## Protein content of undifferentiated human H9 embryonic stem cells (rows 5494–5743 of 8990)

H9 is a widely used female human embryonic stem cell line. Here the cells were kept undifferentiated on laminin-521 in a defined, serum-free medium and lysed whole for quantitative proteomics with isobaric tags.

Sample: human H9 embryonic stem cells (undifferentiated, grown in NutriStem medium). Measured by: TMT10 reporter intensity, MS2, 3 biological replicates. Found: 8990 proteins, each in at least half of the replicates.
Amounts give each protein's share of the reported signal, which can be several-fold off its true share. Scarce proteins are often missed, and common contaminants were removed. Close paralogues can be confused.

- MICU2, Calcium uptake protein 2, mitochondrial  28 ppm
- PDLIM2, PDZ and LIM domain protein 2  28 ppm
- DCAF16, DDB1- and CUL4-associated factor 16  28 ppm
- CELSR2, Cadherin EGF LAG seven-pass G-type receptor 2  28 ppm
- ARL6IP5, PRA1 family protein 3  28 ppm
- ATP5MJ, ATP synthase F(0) complex subunit j, mitochondrial  28 ppm
- RARS2, Probable arginine--tRNA ligase, mitochondrial  28 ppm
- PNMA8A, Paraneoplastic antigen-like protein 8A  28 ppm
- HDAC4, Histone deacetylase 4  28 ppm
- COX15, Heme A synthase COX15  28 ppm
- TAF10, Transcription initiation factor TFIID subunit 10  28 ppm
- ARRB1, Beta-arrestin-1  28 ppm
- MOCS2, Molybdopterin synthase catalytic subunit  28 ppm
- SUMF2, Inactive C-alpha-formylglycine-generating enzyme 2  28 ppm
- SIKE1, Suppressor of IKBKE 1  28 ppm
- WWTR1, WW domain-containing transcription regulator protein 1  28 ppm
- MND1, Meiotic nuclear division protein 1 homolog  28 ppm
- SMG5, Nonsense-mediated mRNA decay factor SMG5  28 ppm
- WDTC1, WD and tetratricopeptide repeats protein 1  28 ppm
- TMBIM6, Bax inhibitor 1  28 ppm
- PHLPP1, PH domain leucine-rich repeat-containing protein phosphatase 1  28 ppm
- GNA12, Guanine nucleotide-binding protein subunit alpha-12  28 ppm
- RNF25, E3 ubiquitin-protein ligase RNF25  28 ppm
- MAPRE3, Microtubule-associated protein RP/EB family member 3  28 ppm
- BICC1, Protein bicaudal C homolog 1  28 ppm
- PRAG1, Inactive tyrosine-protein kinase PRAG1  28 ppm
- SELENOW, Selenoprotein W  28 ppm
- HEMK2, Methyltransferase HEMK2  28 ppm
- GOLGA1, Golgin subfamily A member 1  28 ppm
- USP1, Ubiquitin carboxyl-terminal hydrolase 1  28 ppm
- DPH2, 2-(3-amino-3-carboxypropyl)histidine synthase subunit 2  28 ppm
- SLC35B2, Adenosine 3'-phospho 5'-phosphosulfate transporter 1  28 ppm
- MPP7, MAGUK p55 subfamily member 7  28 ppm
- BRIP1, Fanconi anemia group J protein  28 ppm
- DHRS11, Dehydrogenase/reductase SDR family member 11  28 ppm
- SF3B4, Splicing factor 3B subunit 4  28 ppm
- NCKIPSD, NCK-interacting protein with SH3 domain  28 ppm
- TTPAL, Alpha-tocopherol transfer protein-like  28 ppm
- RAB5B, Ras-related protein Rab-5B  28 ppm
- COL4A1, Collagen alpha-1(IV) chain  28 ppm
- MCF2L, Guanine nucleotide exchange factor DBS  28 ppm
- TRAPPC5, Trafficking protein particle complex subunit 5  28 ppm
- NME6, Nucleoside diphosphate kinase 6  28 ppm
- SVIP, Small VCP/p97-interacting protein  28 ppm
- DIP2C, Disco-interacting protein 2 homolog C  28 ppm
- CDO1, Cysteine dioxygenase type 1  28 ppm
- EIPR1, EARP and GARP complex-interacting protein 1  28 ppm
- HAUS7, HAUS augmin-like complex subunit 7  28 ppm
- ERI1, 3'-5' exoribonuclease 1  28 ppm
- KCTD14, BTB/POZ domain-containing protein KCTD14  28 ppm
- CEP85, Centrosomal protein of 85 kDa  28 ppm
- VAV3, Guanine nucleotide exchange factor VAV3  28 ppm
- FKBP14, Peptidyl-prolyl cis-trans isomerase FKBP14  28 ppm
- WDR45, WD repeat domain phosphoinositide-interacting protein 4  28 ppm
- PRKAA2, 5'-AMP-activated protein kinase catalytic subunit alpha-2  28 ppm
- KHDRBS2, KH domain-containing, RNA-binding, signal transduction-associated protein 2  28 ppm
- KIF21B, Kinesin-like protein KIF21B  28 ppm
- NGRN, Neugrin  27 ppm
- LIMS1, LIM and senescent cell antigen-like-containing domain protein 1  27 ppm
- COBL, Protein cordon-bleu  27 ppm
- GEMIN2, Gem-associated protein 2  27 ppm
- MAPK12, Mitogen-activated protein kinase 12  27 ppm
- AFF1, AF4/FMR2 family member 1  27 ppm
- ALDH1A3, Retinaldehyde dehydrogenase 3  27 ppm
- BRCA1, Breast cancer type 1 susceptibility protein  27 ppm
- CLK3, Dual specificity protein kinase CLK3  27 ppm
- HNMT, Histamine N-methyltransferase  27 ppm
- DPY30, Protein dpy-30 homolog  27 ppm
- JADE3, Protein Jade-3  27 ppm
- PSMC3IP, Homologous-pairing protein 2 homolog  27 ppm
- TSEN2, tRNA-splicing endonuclease subunit Sen2  27 ppm
- GK/GK3, Glycerol kinase  27 ppm
- HDDC2, 5'-deoxynucleotidase HDDC2  27 ppm
- FUCA1, Tissue alpha-L-fucosidase  27 ppm
- ARL15, ADP-ribosylation factor-like protein 15  27 ppm
- DAD1, Dolichyl-diphosphooligosaccharide--protein glycosyltransferase subunit DAD1  27 ppm
- PTRH2, Peptidyl-tRNA hydrolase 2, mitochondrial  27 ppm
- EBP, 3-beta-hydroxysteroid-Delta(8),Delta(7)-isomerase  27 ppm
- BARD1, BRCA1-associated RING domain protein 1  27 ppm
- CADM1, Cell adhesion molecule 1  27 ppm
- SYF2, Pre-mRNA-splicing factor SYF2  27 ppm
- VKORC1L1, vitamin-K-epoxide reductase (warfarin-sensitive)  27 ppm
- UXT, Protein UXT  27 ppm
- MRRF, Ribosome-recycling factor, mitochondrial  27 ppm
- TGFB1I1, Transforming growth factor beta-1-induced transcript 1 protein  27 ppm
- FAM107B, Protein FAM107B  27 ppm
- MTMR14, Phosphatidylinositol-3,5-bisphosphate 3-phosphatase MTMR14  27 ppm
- CKS1B, Cyclin-dependent kinases regulatory subunit 1  27 ppm
- OIP5, Protein Mis18-beta  27 ppm
- ADAT3, Probable inactive tRNA-specific adenosine deaminase-like protein 3  27 ppm
- MRFAP1, MORF4 family-associated protein 1  27 ppm
- ST7, Suppressor of tumorigenicity 7 protein  27 ppm
- ERI3, ERI1 exoribonuclease 3  27 ppm
- TMEM223, Transmembrane protein 223  27 ppm
- TRAPPC6B, Trafficking protein particle complex subunit 6B  27 ppm
- C2orf76, UPF0538 protein C2orf76  27 ppm
- SNX29, Sorting nexin-29  27 ppm
- POLG, DNA polymerase subunit gamma-1  27 ppm
- FUT8, Alpha-(1,6)-fucosyltransferase  27 ppm
- VPS37B, Vacuolar protein sorting-associated protein 37B  27 ppm
- APC, Adenomatous polyposis coli protein  27 ppm
- TIMP3, Metalloproteinase inhibitor 3  27 ppm
- CNPY4, Protein canopy homolog 4  27 ppm
- BCS1L, Mitochondrial chaperone BCS1  27 ppm
- PTDSS1, Phosphatidylserine synthase 1  27 ppm
- GHDC, GH3 domain-containing protein  27 ppm
- TJP3, Tight junction protein ZO-3  27 ppm
- THAP11, THAP domain-containing protein 11  27 ppm
- TUBGCP4, Gamma-tubulin complex component 4  27 ppm
- TTC12, Tetratricopeptide repeat protein 12  27 ppm
- ZDHHC20, Palmitoyltransferase ZDHHC20  27 ppm
- CALB2, Calretinin  27 ppm
- WASHC3, WASH complex subunit 3  27 ppm
- ABI1, Abl interactor 1  27 ppm
- PLXDC2, Plexin domain-containing protein 2  27 ppm
- ORM1, Alpha-1-acid glycoprotein 1  27 ppm
- TCF4, Transcription factor 4  27 ppm
- KCTD5, BTB/POZ domain-containing protein KCTD5  27 ppm
- TWSG1, Twisted gastrulation protein homolog 1  27 ppm
- LZTS2, Leucine zipper putative tumor suppressor 2  27 ppm
- NBEAL2, Neurobeachin-like protein 2  27 ppm
- WDR55, WD repeat-containing protein 55  27 ppm
- TSPAN14, Tetraspanin-14  27 ppm
- MLX, Max-like protein X  27 ppm
- SEMA4B, Semaphorin-4B  27 ppm
- TMEM230, Transmembrane protein 230  27 ppm
- C18orf32, UPF0729 protein C18orf32  27 ppm
- CCDC71, Coiled-coil domain-containing protein 71  27 ppm
- UQCRQ, Cytochrome b-c1 complex subunit 8  27 ppm
- VPS13D, Intermembrane lipid transfer protein VPS13D  27 ppm
- MGLL, Monoglyceride lipase  27 ppm
- TSR2, Pre-rRNA-processing protein TSR2 homolog  27 ppm
- EFNB1, Ephrin-B1  26 ppm
- SIPA1, Signal-induced proliferation-associated protein 1  26 ppm
- ECSIT, Evolutionarily conserved signaling intermediate in Toll pathway, mitochondrial  26 ppm
- ZDHHC3, Palmitoyltransferase ZDHHC3  26 ppm
- SELENOT, Thioredoxin reductase-like selenoprotein T  26 ppm
- GTF2H1, General transcription factor IIH subunit 1  26 ppm
- MUTYH, Adenine DNA glycosylase  26 ppm
- FCHSD2, F-BAR and double SH3 domains protein 2  26 ppm
- CBLL1, E3 ubiquitin-protein ligase Hakai  26 ppm
- ARNT, Aryl hydrocarbon receptor nuclear translocator  26 ppm
- UBE2F, NEDD8-conjugating enzyme UBE2F  26 ppm
- PARD6B, Partitioning defective 6 homolog beta  26 ppm
- SLC38A2, Sodium-coupled neutral amino acid symporter 2  26 ppm
- PCBP3, Poly(rC)-binding protein 3  26 ppm
- TANK, TRAF family member-associated NF-kappa-B activator  26 ppm
- KPNA3, Importin subunit alpha-4  26 ppm
- KIAA1755, Uncharacterized protein KIAA1755  26 ppm
- ZBED1, E3 SUMO-protein ligase ZBED1  26 ppm
- CINP, Cyclin-dependent kinase 2-interacting protein  26 ppm
- TOR3A, Torsin-3A  26 ppm
- TRAPPC1, Trafficking protein particle complex subunit 1  26 ppm
- ENG, Endoglin  26 ppm
- DNAJC15, DnaJ homolog subfamily C member 15  26 ppm
- AMFR, E3 ubiquitin-protein ligase AMFR  26 ppm
- CAND2, Cullin-associated NEDD8-dissociated protein 2  26 ppm
- FCHO2, F-BAR domain only protein 2  26 ppm
- COA6, Cytochrome c oxidase assembly factor 6 homolog  26 ppm
- CRIM1, Cysteine-rich motor neuron 1 protein  26 ppm
- NKAP, NF-kappa-B-activating protein  26 ppm
- ADGRG6, Adhesion G-protein coupled receptor G6  26 ppm
- SLC35A1, CMP-sialic acid transporter  26 ppm
- NKIRAS2, NF-kappa-B inhibitor-interacting Ras-like protein 2  26 ppm
- GDPD1, Lysophospholipase D GDPD1  26 ppm
- AP2S1, AP-2 complex subunit sigma  26 ppm
- PROSER1, Proline and serine-rich protein 1  26 ppm
- COQ8A, Atypical kinase COQ8A, mitochondrial  26 ppm
- TMSB4X, Thymosin beta-4  26 ppm
- TRMU, Mitochondrial tRNA-specific 2-thiouridylase 1  26 ppm
- ATPAF2, ATP synthase mitochondrial F1 complex assembly factor 2  26 ppm
- SLC16A10, Monocarboxylate transporter 10  26 ppm
- TUBGCP6, Gamma-tubulin complex component 6  26 ppm
- NDUFAF1, Complex I intermediate-associated protein 30, mitochondrial  26 ppm
- NSMCE1, Non-structural maintenance of chromosomes element 1 homolog  26 ppm
- ZFYVE9, Zinc finger FYVE domain-containing protein 9  26 ppm
- EAPP, E2F-associated phosphoprotein  26 ppm
- MET, Hepatocyte growth factor receptor  26 ppm
- RNF5, E3 ubiquitin-protein ligase RNF5  26 ppm
- STX8, Syntaxin-8  26 ppm
- GPR89B/GPR89A, Golgi pH regulator B  26 ppm
- NECTIN3, Nectin-3  25 ppm
- RAD51, DNA repair protein RAD51 homolog 1  25 ppm
- LRRC14, Leucine-rich repeat-containing protein 14  25 ppm
- KLRG2, Killer cell lectin-like receptor subfamily G member 2  25 ppm
- ICE1, Little elongation complex subunit 1  25 ppm
- CDK2AP1, Cyclin-dependent kinase 2-associated protein 1  25 ppm
- PIEZO1, Piezo-type mechanosensitive ion channel component 1  25 ppm
- SURF1, Surfeit locus protein 1  25 ppm
- ACVR1, Activin receptor type-1  25 ppm
- SLC25A15, Mitochondrial ornithine transporter 1  25 ppm
- GSTT2B/GSTT2, Glutathione S-transferase theta-2B  25 ppm
- ARB2A, Cotranscriptional regulator ARB2A  25 ppm
- C3orf38, Uncharacterized protein C3orf38  25 ppm
- S100A11, Protein S100-A11  25 ppm
- RFX7, DNA-binding protein RFX7  25 ppm
- IP6K1, Inositol hexakisphosphate kinase 1  25 ppm
- LENG1, Leukocyte receptor cluster member 1  25 ppm
- TBC1D22B, TBC1 domain family member 22B  25 ppm
- SPOUT1, 28S rRNA (uridine-N(3))-methyltransferase  25 ppm
- ST6GAL1, Beta-galactoside alpha-2,6-sialyltransferase 1  25 ppm
- DACH1, Dachshund homolog 1  25 ppm
- RIPOR2, Rho family-interacting cell polarization regulator 2  25 ppm
- HERC5, E3 ISG15--protein ligase HERC5  25 ppm
- MGAT2, Alpha-1,6-mannosyl-glycoprotein 2-beta-N-acetylglucosaminyltransferase  25 ppm
- RIOX2, Ribosomal oxygenase 2  25 ppm
- TOMM5, Mitochondrial import receptor subunit TOM5 homolog  25 ppm
- COMMD4, COMM domain-containing protein 4  25 ppm
- NUDT16, U8 snoRNA-decapping enzyme  25 ppm
- SLC25A46, Mitochondrial outer membrane protein SLC25A46  25 ppm
- SLC5A6, Sodium-dependent multivitamin transporter  25 ppm
- SLC30A5, Proton-coupled zinc antiporter SLC30A5  25 ppm
- TRAPPC2B/TRAPPC2, Trafficking protein particle complex subunit 2B  25 ppm
- SEC14L1, SEC14-like protein 1  25 ppm
- KDM1B, Lysine-specific histone demethylase 2  25 ppm
- CRBN, Protein cereblon  25 ppm
- PDCL, Phosducin-like protein  25 ppm
- BANP, Protein BANP  25 ppm
- IGFBP5, Insulin-like growth factor-binding protein 5  25 ppm
- COMMD5, COMM domain-containing protein 5  25 ppm
- AMOTL2, Angiomotin-like protein 2  25 ppm
- VMA12, Vacuolar ATPase assembly protein VMA12  25 ppm
- CHURC1-FNTB, Protein farnesyltransferase subunit beta  25 ppm
- VMP1, Vacuole membrane protein 1  25 ppm
- COX18, Cytochrome c oxidase assembly protein COX18, mitochondrial  25 ppm
- LRRC1, Leucine-rich repeat-containing protein 1  25 ppm
- ERF, ETS domain-containing transcription factor ERF  25 ppm
- PYGO2, Pygopus homolog 2  25 ppm
- TMEM41B, Transmembrane protein 41B  25 ppm
- SFXN2, Sideroflexin-2  25 ppm
- XPR1, Solute carrier family 53 member 1  25 ppm
- ZNF521, Zinc finger protein 521  25 ppm
- ACTR1B, Beta-centractin  25 ppm
- MARK1, Serine/threonine-protein kinase MARK1  25 ppm
- MTX1, Metaxin-1  25 ppm
- IFRD2, Interferon-related developmental regulator 2  25 ppm
- DNAL1, Dynein axonemal light chain 1  25 ppm
- SENP2, Sentrin-specific protease 2  25 ppm
- OSTC, Oligosaccharyltransferase complex subunit OSTC  25 ppm
- BRSK2, Serine/threonine-protein kinase BRSK2  25 ppm
- NOVA1, RNA-binding protein Nova-1  25 ppm
- RTL8A/RTL8C/RTL8B, Retrotransposon Gag-like protein 8A  25 ppm
- ERCC6, DNA excision repair protein ERCC-6  25 ppm
- ARLN, Sarcoplasmic/endoplasmic reticulum calcium ATPase regulator ARLN  25 ppm
- TRERF1, Transcriptional-regulating factor 1  25 ppm
- RUFY2, RUN and FYVE domain-containing protein 2  25 ppm
- TMED1, Transmembrane emp24 domain-containing protein 1  25 ppm
- ZFPL1, Zinc finger protein-like 1  25 ppm
- VPS53, Vacuolar protein sorting-associated protein 53 homolog  25 ppm
- CREG1, Protein CREG1  25 ppm